# DG 39:3

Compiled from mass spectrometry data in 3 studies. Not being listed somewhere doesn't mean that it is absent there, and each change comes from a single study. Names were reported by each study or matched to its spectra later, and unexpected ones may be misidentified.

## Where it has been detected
Huh7 cells (Homo sapiens) [1 study]
epididymal adipose tissue (Mus musculus) [1 study]
inguinal adipose tissue (Mus musculus) [1 study]
perigonadal adipose tissue (Mus musculus) [1 study]